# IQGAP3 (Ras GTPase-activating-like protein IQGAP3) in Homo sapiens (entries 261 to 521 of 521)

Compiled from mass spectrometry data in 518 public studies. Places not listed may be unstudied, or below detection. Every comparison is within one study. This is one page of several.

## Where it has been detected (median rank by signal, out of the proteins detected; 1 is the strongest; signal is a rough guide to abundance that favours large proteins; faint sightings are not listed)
  lentoid bodies; no. 4900 of 8700 (1 study)
  iPSC-derived cardiac cells; no. 4400 of 6800 (1 study)
  T-REx-293 cells; no. 4500 of 7100 (2 studies, 3000 to 6000)
  K029A cells; no. 4400 of 6600 (1 study)
  QBI-293 cells; no. 4500 of 7000 (1 study)
  OV231 cells; no. 4600 of 7200 (1 study)
  aortic endothelial cells; no. 5100 of 8600 (1 study)
  brain endothelial cells; no. 5100 of 8500 (1 study)
  jejunal enteroids; no. 4600 of 6700 (1 study)
  melanoma cells; no. 4800 of 7400 (1 study)
  TEX cells; no. 4700 of 6800 (1 study)
  SW620 cells; no. 4700 of 6800 (1 study)
  SNU-C5 cells (Homo sapiens with Escherichia coli); no. 5500 of 9100 (1 study)
  SNU-C5 cells; no. 5100 of 8000 (1 study)
  T-ALL cells; no. 5000 of 7500 (1 study)
  KM12C cells; no. 4700 of 6800 (1 study)
  head and neck squamous cell carcinoma tumor; no. 5600 of 9200 (1 study)
  induced neurons; no. 5300 of 8100 (2 studies, 4100 to 6500)
  PSN1 cells; no. 5500 of 8900 (1 study)
  trophectoderm-like cells; no. 5500 of 8600 (1 study)
  THP-1 macrophages (Homo sapiens with Vaccinia virus); no. 5000 of 7200 (1 study)
  JJN-3 cells; no. 5600 of 8400 (1 study)
  kidney endothelial cells; no. 5800 of 8500 (1 study)
  HEK293 Flp-In cells; no. 5800 of 8400 (1 study)
  Merkel cell carcinoma xenograft tumor (Homo sapiens with Mus musculus); no. 7400 of 11000 (1 study)

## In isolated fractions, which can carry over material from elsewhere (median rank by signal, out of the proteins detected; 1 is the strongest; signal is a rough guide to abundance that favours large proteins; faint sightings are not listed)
  MOLM-14 cells, extracellular vesicles; no. 100 of 2800 (1 study)
  fibroblasts, cytosol (Homo sapiens with Murine respirovirus); no. 240 of 5900 (1 study)
  fibroblasts, cytosol; no. 260 of 6100 (1 study)
  RPE1 cells, chromatin; no. 390 of 4600 (1 study)
  fibroblasts, organelles (Homo sapiens with Murine respirovirus); no. 580 of 6700 (1 study)
  fibroblasts, organelles; no. 620 of 6700 (1 study)
  H1299 cells, nuclear inclusions; no. 580 of 3300 (1 study)
  A549 cells, early endosomes (Homo sapiens with Influenza A virus); no. 930 of 7400 (1 study)
  HEK293T cells, extracellular vesicles; no. 710 of 4200 (1 study)
  fibroblasts, nucleus; no. 950 of 6600 (1 study)
  fibroblasts, nucleus (Homo sapiens with Murine respirovirus); no. 1000 of 6600 (1 study)
  KE-37 cells, centrosomes; no. 710 of 3000 (1 study)
  amniotic fluid, extracellular vesicles; no. 780 of 3400 (1 study)
  PNT2 cells, membranes; no. 760 of 3000 (1 study)
  PC-3 cells, membranes; no. 1100 of 4600 (1 study)
  Huh7 cells, nucleus; no. 1100 of 4200 (1 study)
  glioblastoma cells, mitochondria-associated membranes; no. 1800 of 7500 (1 study)
  LAPC-4 cells, extracellular vesicles; no. 1600 of 5600 (1 study)

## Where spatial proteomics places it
  cytosol; NCI-H1975 cells, NCI-H2009 cells
  cytosol, including cytoskeleton; NCI-H322 cells
  plasma membrane; HEK293 cells

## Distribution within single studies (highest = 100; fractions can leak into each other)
  biliary tract cancer cell lines 100, central nervous system cancer cell lines 97, kidney cancer cell lines 82, pleura cancer cell lines 79, down to haematopoietic and lymphoid cancer cell lines 37
  HCC1954 cells 100, HCC70 cells 83, MCF7 cells 76, SK-BR-3 cells 71, down to HCC1569 cells 50
  HCC1143 cells 100, SUM149PT cells 63, MDA-MB-157 cells 62, HCC38 cells 60, down to T47D cells 46
  foreskin fibroblasts 100, embryoid bodies 34, induced pluripotent stem cells 25
  foreskin fibroblasts 100, embryoid bodies 71, embryonic stem cells 58
  THP-1 cells 100, ML-2 cells 50, PL-21 cells 39, MM1 cells 36, down to RS4;11 cells 7
  LC4-1 cells 100, MHH-CALL-3 cells 91, KOPN-8 cells 84, RCH-ACV cells 78, down to A3 cells 20
  fractions of trophectoderm stem cells: extracellular vesicles 100, nanovesicles 61, whole 22
  SK-N-AS cells 100, CAL-33 cells 76, HEK293T cells 40, Jurkat cells 30
  RPE1 cells 100, U2OS cells 60, HEK293T cells 25, HCT116 cells 23
  SNU-387 cells 100, Huh7 cells 59, HLF cells 57, HLE cells 56, down to HepG2 cells 8
  SK-MEL-147 cells 100, BLM cells 93, LPS141 cells 77, SK-MEL-2 cells 76, down to K562 cells 20
  AsPC-1 cells 100, HPAC cells 72, Panc 10.05 cells 46, SW1990 cells 42, down to PANC-1 cells 9
  U2OS cells 100, MCF7 cells 51, A549 cells 28, GAMG cells 18, down to HepG2 cells 2
  SNU-387 cells 100, Huh7 cells 60, HLF cells 57, HLE cells 56, down to HepG2 cells 8
  GIN31 cells 100, GIN8 cells 51
  GIN8 cells membranes 100, GIN31 cells membranes 91, astrocytes membranes 39
  fractions of neural stem cells: cytosol 100, whole 76, nucleus 40
  fractions of MDA-MB-231 cells: motile vesicles 100, blebbisomes 98, small extracellular vesicles 62, large extracellular vesicles 26

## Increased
  22Rv1 prostate cancer cells vs benign RWPE-1 cells, both in MEM [human 22Rv1 prostate cancer cells vs human RWPE-1 benign prostate epithelial cells]: 2.8× (n=3)
  BRAF-inhibitor-resistant A375R vs parental A375, both DMSO-treated [BRAF-inhibitor-resistant human A375R melanoma cells selected with PLX4032 vs human A375 melanoma cells]: 1.5× (n=4)
  EBV infection (4 days) vs uninfected [primary B cells isolated from human peripheral blood and cultured]: 21× (n=3)
  EBV infection (7 days) vs uninfected [primary B cells isolated from human peripheral blood and cultured]: 17× (n=3)
  EBV infection (14 days) vs uninfected [primary B cells isolated from human peripheral blood and cultured]: 14× (n=3)
  EBV infection (28 days) vs uninfected [primary B cells isolated from human peripheral blood and cultured]: 16× (n=3)
  auxin-induced UPF1 depletion (24 h) vs DMSO [human HCT116 cells with auxin-inducible degron-tagged UPF1]: 1.5× (n=4)
  COX6B1 knockout vs wild type [human HEK293 cells]: 1.9× (n=3)
  SDHA knockout vs control [human HEK293 cells]: 2× (n=3)
  PSTK knockout vs wild type [human HT-1080 cells]: 5.4× (n=5)
  PSTK knockout vs wild type, both treated with BSO [human HT-1080 cells]: 6.9× (n=5)
  day 2 vs day 0 of neuronal differentiation [H9 human embryonic stem cells differentiating into induced neurons by NGN2 induction]: 1.3× (n=2)
  passage 0 vs day 17 of differentiation [human induced pluripotent stem cells differentiated into keratinocytes in culture]: 1.5× (n=5)
  chronic BRAF-inhibitor resistant vs parental, both DMSO-treated [human K029A melanoma cells]: 2.7× (n=3)
  imatinib-resistant ImR vs parental K562, both drug-free [human K562 chronic myeloid leukemia cells and their imatinib-resistant derivative ImR]: 1.5× (n=4)
  PUM2 siRNA vs non-targeting siRNA [human KGN granulosa tumor cells]: 1.7× (n=3)
  large cell carcinoma vs adenocarcinoma [early-stage non-small cell lung cancer tumours]: 1.4× (n=22)
  large cell neuroendocrine carcinoma vs adenocarcinoma [early-stage non-small cell lung cancer tumours]: 1.5× (n=10)
  MDA-MB-231 triple-negative breast cancer cells vs non-tumorigenic MCF-10A cells [human MDA-MB-231 breast cancer cells vs human MCF-10A breast epithelial cells]: 12× (n=9)
  pomalidomide (24 h) vs DMSO [human MM.1S multiple myeloma cells]: 1.3× (n=2)
  DOT1L inhibitor vs DMSO [human OCI-Ly8 diffuse large B cell lymphoma cells]: 2.1× (n=4)
  EZH2 inhibitor vs DMSO [human OCI-Ly8 diffuse large B cell lymphoma cells]: 1.8× (n=4)
  DOT1L inhibitor plus EZH2 inhibitor vs DMSO [human OCI-Ly8 diffuse large B cell lymphoma cells]: 4× (n=4)
  PC3 prostate cancer cells vs benign RWPE-1 cells, both in MEM [human PC3 prostate cancer cells vs human RWPE-1 benign prostate epithelial cells]: 3× (n=3)
  day 8 vs day 0 of neuronal induction, 3D culture [human ReNcell neural stem cells differentiated into neurons]: 1.3× (n=2)
  day 18 vs day 0 of neuronal induction, 3D culture [human ReNcell neural stem cells differentiated into neurons]: 1.7× (n=2)
  48 h after enzymatic dissociation vs undissociated monolayer [human induced pluripotent stem cell-derived retinal pigment epithelium monolayers]: 3.5× (n=3)
  heterozygous USP7 knockout vs wild type, differentiated [human SH-SY5Y neuroblastoma cells]: 1.7× (n=3)
  MVA infection with cytosine arabinoside (12 h) vs mock-infected (12 h) [PMA-differentiated human THP-1 macrophages]: 1.5× (n=2)

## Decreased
  6 Gy irradiation (48 h) vs untreated, in PBRM1 knockout cells [human 1BR3-hTERT immortalized fibroblasts]: 1.5× (n=2)
  riboflavin-deficient vs 1 µM riboflavin medium, 144 h [human A375 melanoma cells]: 1.7× (n=5)
  CR-1-31-B (10 nM, 36 h) vs DMSO [BRAF-inhibitor-resistant human A375R melanoma cells selected with PLX4032]: 1.6× (n=4)
  interferon alpha (500 U/mL, 16 h) vs untreated, in eGFP-expressing cells [human A549 cells with doxycycline-induced expression of a V5-tagged protein]: 3.1× (n=3)
  bleomycin (60 ug/mL, 72 h) vs DMSO control [human A549 lung adenocarcinoma cells]: 2.1× (n=5)
  dexamethasone (1 µM, 48 h) vs untreated [human A549 lung adenocarcinoma cells]: 1.6× (n=4)
  influenza A virus infection (18 h) vs mock [human A549 cells]: 1.7× (n=3)
  cisplatin vs dimethylformamide vehicle [human A549 lung carcinoma cells]: 1.6× (n=5)
  tubercidin vs DMSO, SARS-CoV infected [human A549-ACE2 cells]: 1.7× (n=4)
  tubercidin vs DMSO, SARS-CoV-2 infected [human A549-ACE2 cells]: 1.8× (n=4)
  adrenocortical tumour vs normal adrenal tissue [adrenal gland tissue from children]: 1.5× (n=32)
  LPS (24 h) vs untreated [differentiated polarized monolayers of human ARPE-19 cells]: 1.7× (n=3)
  20 µM E2 vs untreated [human BT474 breast cancer cells]: 1.6× (n=4)
  differentiated cells vs stem cells [differentiated epithelial cells of human colon organoids grown in vitro vs stem cells of human colon organoids grown in vitro]: 1.6× (n=3)
  cortical organoids (IDMA medium) vs undifferentiated iPSCs [10-week cortical organoids differentiated from human induced pluripotent stem cells vs human induced pluripotent stem cells (UCLiOO017-A-1 line)]: quantified only in iPSC (n=3)
  conversion into adipocyte-like cells vs non-converted fibroblasts [normal human dermal fibroblasts cultured in vitro]: quantified only in Fibroblasts (n=6)
  14 days of differentiation (PBS) vs undifferentiated [human neural stem cells differentiated in culture for 14 days vs human neural stem cells in culture]: 2.2× (n=3)
  120 days of differentiation vs undifferentiated stem cells [human neocortex-derived neuroepithelial stem cell cultures]: 3× (n=2)
  orthochromatic stage vs polychromatophilic stage [FACS-sorted erythroid cells from in vitro differentiation of human CD34+ hematopoietic stem and progenitor cells]: 2× (n=4)
  5 µM DDI199 (48 h) vs untreated [patient-derived GNS166 glioma stem cells]: 5.5× (n=3)
  5 µM FRB44 vs untreated [patient-derived GNS166 glioma stem cells cultured as adherent neural stem cell cultures]: 3.2× (n=4)
  5 µM FRB56 vs untreated [patient-derived GNS166 glioma stem cells cultured as adherent neural stem cell cultures]: 3.5× (n=4)
  YRDC knockdown vs control knockdown, both in high threonine medium [human GSC456 glioblastoma stem cells]: 2.2× (n=4)
  NAA35 knockout vs wild type [human HAP1 cells]: 5.6× (n=4)
  CB039 (24 h) vs DMSO [human HCT-116 colon cancer cells]: 2.1× (n=4)
  CB093 (24 h) vs DMSO [human HCT-116 colon cancer cells]: 1.7× (n=4)
  indisulam (24 h) vs DMSO [human HCT116 cells]: 3.2× (n=6)
  heat shock vs control [crude chromatin fraction of human HEK293 cells]: 1.8× (n=3)
  heat shock followed by recovery vs control [crude chromatin fraction of human HEK293 cells]: 1.5× (n=3)
  BI03058451 (1 µM, 24 h) vs DMSO [human HEK293 cells]: 1.8× (n=3)
  cycloheximide (100 µg/ml, 24 h) vs DMSO [human HEK293 cells]: 1.7× (n=3)
  CC-885 (1 µM, 24 h) vs DMSO [human HEK293 cells]: 1.7× (n=3)
  hypoxia (1% O2, 1 week) vs normoxia (21% O2) [human HEK293 wild-type cells]: 1.7× (n=3)
  HCMV infection (48 h) vs mock, in wild-type cells [human HFF-1 foreskin fibroblasts]: 2.2× (n=4)
  HCMV infection (72 h) vs mock, in wild-type cells [human HFF-1 foreskin fibroblasts]: 2.2× (n=4)
  HCMV infection (48 h) vs mock, in ZAP knockout cells [human HFF-1 foreskin fibroblasts]: 2.1× (n=4)
  HCMV infection (72 h) vs mock, in ZAP knockout cells [human HFF-1 foreskin fibroblasts]: 2.1× (n=4)
  monkeypox virus infection (24 h) vs mock infection (24 h) [human HFF-1 foreskin fibroblast cells]: 3.1× (n=5)
  narciclasine (24 h) vs DMSO [human HMC3 microglial cells]: 1.7× (n=3)
  miR-940 overexpression vs control pre-miR transfection [human HT-1080 fibrosarcoma cells]: 4.6× (n=4)
  50 µM mitragynine (24 h) vs DMSO vehicle [human HT-29 colorectal adenocarcinoma cells]: 1.8× (n=5)
  Zika virus infection vs mock, in empty-vector control cells [human Huh7.5 hepatoma cells transduced with lentivirus]: 5.3× (n=4)
  dengue virus 2 infection vs mock, in empty-vector control cells [human Huh7.5 hepatoma cells transduced with lentivirus]: 6.5× (n=5)
  replicative senescent vs proliferative [NP-40-insoluble fraction of human IMR90 lung fibroblasts]: 2× (n=4)
  replicative senescent vs proliferative, both ATP-supplemented [NP-40-insoluble fraction of human IMR90 lung fibroblasts]: 2.1× (n=4)
  replicative senescent vs proliferative [total lysate of human IMR90 lung fibroblasts]: 1.8× (n=4)
  Inflachromene (5 days) vs untreated [proliferative early-passage human IMR90 lung fibroblasts]: quantified only in untreated (n=3)
  DMAG-17 (3 days) vs untreated [proliferative early-passage human IMR90 lung fibroblasts]: 1.6× (n=3)
  serum starvation (0.01% FBS, 1 day) vs complete medium [proliferative early-passage human IMR90 lung fibroblasts]: 4.3× (n=3)
  hydrogen peroxide (2 h, lysed 24 h later) vs untreated [proliferative early-passage human IMR90 lung fibroblasts]: 1.7× (n=3)
  induced hepatocytes vs iPSCs, both control [induced hepatocytes differentiated from human iPSCs in culture vs human induced pluripotent stem cells]: quantified only in iPSC control (n=5)
  Ngn2-induced neurons (18 days) vs hiPSCs [human hiPSC-derived Ngn2-induced neurons vs human hiPSCs]: 3.1× (n=2)
  day 10 vs day 0 of neuronal differentiation [H9 human embryonic stem cells differentiating into induced neurons by NGN2 induction]: 1.3× (n=2)
  day 12 vs day 0 of neuronal differentiation [H9 human embryonic stem cells differentiating into induced neurons by NGN2 induction]: 1.5× (n=2)
  day 7 of neuronal induction vs undifferentiated iPSCs [human iPSC-derived cells carrying doxycycline-inducible NGN2, cultured feeder-free]: quantified only in iPSC (n=3)
  day 14 of neuronal induction vs undifferentiated iPSCs [human iPSC-derived cells carrying doxycycline-inducible NGN2, cultured feeder-free]: 2.6× (n=3)
  day 60 vs day 5 of maturation, cTnC D65A mutant [human iPSC-derived cardiomyocytes]: 3.1× (n=3)
  day 17 of differentiation vs day 0 [human induced pluripotent stem cells differentiated into keratinocytes in culture]: 1.6× (n=5)
  day 7 of neuronal differentiation vs undifferentiated iPSCs [human KOLF2.1J iPSCs differentiated into neurons in culture]: 6.3× (n=5)
  day 10 of neuronal differentiation vs undifferentiated iPSCs [human KOLF2.1J iPSCs differentiated into neurons in culture]: 9.2× (n=5)
  day 14 of neuronal differentiation vs undifferentiated iPSCs [human KOLF2.1J iPSCs differentiated into neurons in culture]: 4.2× (n=5)
  day 21 of neuronal differentiation vs undifferentiated iPSCs [human KOLF2.1J iPSCs differentiated into neurons in culture]: 4.8× (n=5)
  day 28 of neuronal differentiation vs undifferentiated iPSCs [human KOLF2.1J iPSCs differentiated into neurons in culture]: 8.8× (n=5)
  day 5 vs day 0 of doxycycline-induced NGN3 differentiation [human NGN3-inducible iPSC-derived neurons (NGN3m line) differentiated in culture]: quantified only in Day 0 (n=3)
  day 5 vs day 3 of doxycycline-induced NGN3 differentiation [human NGN3-inducible iPSC-derived neurons (NGN3m line) differentiated in culture]: quantified only in Day 3 (n=3)
  day 4 of differentiation vs day 0 iPSCs [human Ff-I01 iPSCs differentiated into hepatocyte-like cells in 2D culture]: 1.6× (n=2)
  day 7 of differentiation vs day 0 iPSCs [human Ff-I01 iPSCs differentiated into hepatocyte-like cells in 2D culture]: 1.6× (n=3)
  day 11 of differentiation vs day 0 iPSCs [human Ff-I01 iPSCs differentiated into hepatocyte-like cells in 2D culture]: 1.4× (n=3)
  day 13 of differentiation vs day 0 iPSCs [human Ff-I01 iPSCs differentiated into hepatocyte-like cells in 2D culture]: 3.2× (n=3); this study has 2 more such comparisons
  CDS2 knockout vs control sgRNA [human K562 leukemia cells]: 2.2× (n=4)
  differentiation day 1 (24 h) vs proliferating myoblasts (day -1) [immortalized human KM155C25 skeletal muscle satellite cells]: 1.5× (n=3)
  differentiation day 2 (48 h) vs proliferating myoblasts (day -1) [immortalized human KM155C25 skeletal muscle satellite cells]: 2.3× (n=3)
  differentiation day 3 (72 h) vs proliferating myoblasts (day -1) [immortalized human KM155C25 skeletal muscle satellite cells]: 2.9× (n=3)
  differentiation day 4 (96 h) vs proliferating myoblasts (day -1) [immortalized human KM155C25 skeletal muscle satellite cells]: 3.1× (n=3)
  10 nM R1881 vs ethanol vehicle [human LNCaP cells grown in charcoal-stripped serum medium]: 4.2× (n=3)
  compound T (48 h) vs DMSO [human LNCaP cells]: 3.1× (n=3)
  STARD7 shRNA knockdown vs control shRNA [human MCF7 breast cancer cells]: 1.8× (n=3)
  tamoxifen-resistant (TAMR) vs parental, both serum-starved and unstimulated [human MCF7 breast cancer cells]: 3.2× (n=3)
  tamoxifen-resistant (TAMR) cells with 4-hydroxytamoxifen vs parental cells in normal medium [human MCF7 breast cancer cells]: 1.7× (n=3)
  palbociclib (7 days) vs DMSO, in serum-containing medium [human MDA-MB-231 breast cancer cells]: 2.1× (n=2)
  palbociclib (7 days) vs DMSO, serum-free medium for the last 24 h [human MDA-MB-231 breast cancer cells]: 2.2× (n=3)
  palbociclib (7 days) vs DMSO [serum-free culture medium of human MDA-MB-231 breast cancer cells]: 2.2× (n=3)
  radioresistant vs parental (radiosensitive) [human MDA-MB-231 triple-negative breast cancer cells]: 1.7× (n=3)
  doxycycline-induced CTTN knockdown vs uninduced [Mel-167 circulating melanoma tumor cell line with doxycycline-inducible CTTN shRNA]: 2.9× (n=3)
  doxycycline-induced EWSR1-FLI1 knockdown vs untreated [human MHH-ES-1 Ewing sarcoma cells with doxycycline-inducible EWSR1-FLI1 shRNA]: 1.6× (n=3)
  E14 (1 µM, 18 h) vs DMSO [human MM.1S multiple myeloma cells]: 2.9× (n=4)
  crenolanib plus HPI-1 combination vs DMSO control [human MOLM-14 acute myeloid leukemia cells]: 2× (n=3)
  100 nM crenolanib vs DMSO control [extracellular vesicles secreted by human MOLM-14 acute myeloid leukemia cells]: 2.7× (n=3)
  10 nM crenolanib plus 50 nM HPI-1 vs DMSO control [extracellular vesicles secreted by human MOLM-14 acute myeloid leukemia cells]: 2× (n=3)
  IFN-γ (48 h) vs no IFN-γ, both with PTP4A1 siRNA [human NCI-H1944 lung adenocarcinoma cells]: 1.6× (n=3)
  radioresistant OE33R vs parental radiosensitive OE33P [human OE33 oesophageal adenocarcinoma cells]: 1.6× (n=4)
  doxycycline-induced CDS2 knockout vs DMSO vehicle [human OMM2.5 uveal melanoma cells expressing Cas9 with a doxycycline-inducible CDS2 sgRNA]: 2.1× (n=3)
  RMC-7977 (24 h) vs DMSO [human PANC-1 pancreatic cancer cells]: 1.5× (n=3)
  RMC-7977 (168 h) vs DMSO [human PANC-1 pancreatic cancer cells]: 2.8× (n=3)
  500 nM brequinar (7 days) vs DMSO [human PaTu-8902 pancreatic cancer cells]: 1.5× (n=3)
  5 uM brequinar (7 days) vs DMSO [human PaTu-8902 pancreatic cancer cells]: 2.5× (n=3)
  compound T (48 h) vs DMSO [human PC3 cells]: 2.3× (n=3)
  JNJ-64619178 plus indisulam (96 h) vs DMSO [human PSN1 pancreatic cancer cells]: 1.7× (n=8)
  day 3 vs day 0 of neuronal induction, 2D culture [human ReNcell neural stem cells differentiated into neurons]: 3.2× (n=2)
  day 8 vs day 0 of neuronal induction, 2D culture [human ReNcell neural stem cells differentiated into neurons]: 9.3× (n=2)
  day 18 vs day 0 of neuronal induction, 2D culture [human ReNcell neural stem cells differentiated into neurons]: 2.1× (n=2)
  differentiated vs undifferentiated, wild type [human SH-SY5Y neuroblastoma cells]: 1.6× (n=3)
  retinoic acid then retinoic acid plus TPA in 10% FBS for 6 days vs undifferentiated [human SH-SY5Y neuroblastoma cells]: 1.8× (n=3)
  differentiation for 10 days vs undifferentiated, wild type [human SH-SY5Y neuroblastoma cells]: 21× (n=3)
  3D culture vs 2D culture [human SK-HEP-1 hepatocellular carcinoma cells]: 2× (n=4)
  SW620 vs SW480 cells [human SW620 colorectal adenocarcinoma cells vs human SW480 colorectal adenocarcinoma cells]: 1.6× (n=3)
  day 60 vs day 40 [intact dorsal forebrain-enriched telencephalic organoids grown from human H9 embryonic stem cells]: 1.3× (n=3)
  Semliki Forest virus infection vs mock [human THP-1 cells]: 3× (n=4)
  Nutlin-3a (24 h) vs DMSO, in parental cells [human U2OS osteosarcoma cells]: 1.8× (n=10)
  Nutlin-3a (24 h) vs DMSO, in RFX7 knock-out cells [human U2OS osteosarcoma cells]: 2.3× (n=10)
  CPSF6 knockdown vs non-silencing control, both at 37 °C [human U-2 OS osteosarcoma cells]: quantified only in control 37 °C (n=4)
  CPSF6 knockdown vs non-silencing control, both at 39 °C [human U-2 OS osteosarcoma cells]: quantified only in control 39 °C (n=4)
  H2O2 (60 min) vs untreated [chromatin fraction of human U2OS cells]: 1.7× (n=4)
  TBXT-inhibiting DARPin D4 vs control DARPin E3_5, both with non-targeting sgRNA [human UM-Chor1 chordoma cells expressing Cas9]: 2.3× (n=3)
  TBXT-inhibiting DARPin D4 vs control DARPin E3_5, both with IGFBP3 knockout [human UM-Chor1 chordoma cells expressing Cas9]: 2.8× (n=3)
  aging vs control [human WI-38 fibroblast cells]: 3.8×

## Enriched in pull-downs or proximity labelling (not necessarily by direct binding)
  FLAG-SPSB1 pull-down vs empty vector pull-down [anti-FLAG pull-downs from human 293FT cells]: 6.2× (n=4)
  GST-Spike tail (1237-1273) pull-down vs GST alone [glutathione-Sepharose pull-downs from human 293T cell lysate]: 13× (n=3)
  FLAG-PLIN5 pull-down vs FLAG-β-Gal pull-down [anti-FLAG pull-downs from human AC16 cardiomyocytes]: quantified only in PLIN5 wt IP (n=3)
  wild-type GCase pull-down vs empty vector control [anti-FLAG pull-downs from human Flp-In T-REx HEK293 cells inducibly expressing V5-FLAG-tagged GCase or empty vector]: 4.4× (n=2)
  E326K GCase pull-down vs empty vector control [anti-FLAG pull-downs from human Flp-In T-REx HEK293 cells inducibly expressing V5-FLAG-tagged GCase or empty vector]: 4.6× (n=2)
  L444P GCase pull-down vs empty vector control [anti-FLAG pull-downs from human Flp-In T-REx HEK293 cells inducibly expressing V5-FLAG-tagged GCase or empty vector]: 5.7× (n=2)
  APEX2-CFTR WT pull-down vs non-transfected cells [streptavidin pull-downs of biotinylated proteins from human HEK293 cells]: quantified only in APEX2-CFTR WT (n=3)
  GFP-Scribble pull-down vs GFP alone [anti-GFP pull-downs from human HEK293 cells transfected with GFP or GFP-Scribble]: 2.1× (n=3)
  EGFP-MAST1 truncation mast27 pull-down vs EGFP alone [GFP-Trap pull-downs from human HEK293 cells overexpressing EGFP-tagged constructs]: 13× (n=3)
  EGFP-MAST1 truncation mast116 pull-down vs EGFP alone [GFP-Trap pull-downs from human HEK293 cells overexpressing EGFP-tagged constructs]: 9.6× (n=3)
  Strep-tagged ubiquitin pull-down vs empty beads [Strep-Tactin pull-downs from human HEK293T whole cell extract]: 26× (n=3)
  FRMD3-V5 anti-V5 pull-down vs empty vector anti-V5 pull-down [anti-V5 immunoprecipitates from human HK-2 cells overexpressing FRMD3-V5 vs anti-V5 immunoprecipitates from human HK-2 cells transduced with empty vector]: quantified only in FRMD3-V5 IP (n=3)
  POU5F1B-HA pull-down vs GFP control [anti-HA pull-downs from human HT29 colorectal cancer cells with doxycycline-induced transgene]: 17× (n=3)
  mEGFP-SEC22B pull-down vs mEGFP alone pull-down [GFP-Trap pull-downs from lentivirally transduced human HUVECs]: 7.5× (n=3)
  GFP-PRICKLE1 pull-down vs GFP alone [anti-GFP pull-downs from human MDA-MB-231 breast cancer cells stably expressing GFP or GFP-PRICKLE1]: quantified only in GFP-PRICKLE1 (n=2)
  Flag-VHL pull-down vs control pull-down [anti-FLAG pull-downs from human RCC4 cells]: 4.4× (n=3)
  CDK11 pull-down vs rabbit IgG, DMSO-treated cells [pull-downs from nuclear and chromatin lysates of human THP-1 cells]: quantified only in CDK11 DMSO (n=3)

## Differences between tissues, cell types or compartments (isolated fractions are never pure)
  late vs early endosomes, infected without amphotericin B [Homo sapiens A549 cells]: 3.8× lower (n=3)
  fibroblasts vs iPSCs [Homo sapiens]: 3.9× higher (n=3)
  foreskin fibroblasts vs H9 embryonic stem cells [Homo sapiens]: 1.4× higher (n=3)
  foreskin fibroblasts vs HS980 embryonic stem cells [Homo sapiens]: 1.7× higher (n=3)
  microsomes vs cell lysate [human HEK293T cells expressing cleavable epitope-tagged SEC61b]: 1.3× higher (n=3)
  HepG2 cells vs PH5CH hepatocytes [Homo sapiens]: 6.1× lower (n=3)
  HT-29 cells vs iPSCs [Homo sapiens]: 1.4× higher (n=3)
  100,000 g pellet vs 10,000 g pellet [extracellular vesicles from conditioned medium of human Jurkat cells]: 12× lower (n=3)
  blood vessels vs alveoli [laser-microdissected formalin-fixed paraffin-embedded lung sections from people with idiopathic pulmonary fibrosis]: 8.3× higher (n=3)
  MoVes vs small EVs [extracellular vesicles from human MDA-MB-231 breast cancer cells]: 1.7× higher (n=3)
  nucleus vs whole cell input [human neural stem cells]: 1.6× lower (n=4)
  nucleus vs cytosol [human neural stem cells]: 2.1× lower (n=4)
  skull vs pelvis [Homo sapiens]: 2.9× higher (n=15)
  skull vs vertebra [Homo sapiens]: 1.6× higher (n=15)
  small membrane-bound remnants vs cell lysate [human SW480 colorectal cancer cells]: quantified only in SW480 sMB-R (n=3)
  large extracellular vesicles vs cell lysate [human SW620 colorectal cancer cells]: quantified only in SW620 lEV (n=3)
  small membrane-bound remnants vs cell lysate [human SW620 colorectal cancer cells]: quantified only in SW620 sMB-R (n=3)
  extracellular vesicles vs whole cell lysate [Homo sapiens trophectoderm stem cells]: 4.7× higher (n=6)

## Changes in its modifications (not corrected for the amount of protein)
  S1424 phosphorylation (Q86VI3): 10% serum (10 min) vs untreated [human cardiac myocytes (HCM) in culture]: 2× higher (n=4)
  S1424 phosphorylation (Q86VI3): 10% serum (10 min) vs untreated [human DLD-1 cells]: 1.6× higher (n=4)
  S1424 phosphorylation (Q86VI3): 10% serum (10 min) vs untreated [human HaCaT cells]: 2.6× higher (n=4)
  S1424 phosphorylation (Q86VI3): 10% serum (10 min) vs untreated [human ML-1 cells]: 2× higher (n=4)
  S1424 phosphorylation (Q86VI3): DYRK1A(WT)-SFB overexpression vs parental [human RPE-1 retinal pigment epithelial cells]: 1.9× lower (n=4)
  S1424 phosphorylation (Q86VI3): kinase-dead DYRK1A(K188R)-SFB vs wild-type DYRK1A-SFB overexpression [human RPE-1 retinal pigment epithelial cells]: 2.1× higher (n=4)
  S1424 phosphorylation (Q86VI3): 8 days vs 0 min of differentiation [human pluripotent stem cells differentiating into cerebral organoids]: 1.3× higher (n=4)
  S1424 phosphorylation (Q86VI3): LB-100 (4 µM, 12 h) vs untreated [human SW-480 colorectal adenocarcinoma cells]: 1.7× higher (n=4)
  T1415 phosphorylation (Q86VI3): RICTOR shRNA vs scrambled shRNA, both not irradiated [human ACHN kidney cancer cells with RICTOR shRNA vs human ACHN kidney cancer cells with scrambled shRNA]: 2.3× lower (n=4)
  T1415 phosphorylation (Q86VI3): 10% serum (10 min) vs untreated [human DLD-1 cells]: 2.4× lower (n=4)
  T1415 phosphorylation (Q86VI3): 10% serum (10 min) vs untreated [human HaCaT cells]: 1.7× lower (n=4)
  T1415 phosphorylation (Q86VI3): DYRK1A(WT)-SFB overexpression vs parental [human RPE-1 retinal pigment epithelial cells]: 4× lower (n=4)
  T1415 phosphorylation (Q86VI3): kinase-dead DYRK1A(K188R)-SFB vs wild-type DYRK1A-SFB overexpression [human RPE-1 retinal pigment epithelial cells]: 3.5× higher (n=4)
  T1426 phosphorylation (Q86VI3): 10% serum (10 min) vs untreated [human BT-474 cells]: 2.9× lower (n=4)
  T1426 phosphorylation (Q86VI3): 10% serum (10 min) vs untreated [human HaCaT cells]: 18× higher (n=4)
  T1426 phosphorylation (Q86VI3): LB-100 (4 µM, 12 h) vs untreated [human SW-480 colorectal adenocarcinoma cells]: 2.2× higher (n=4)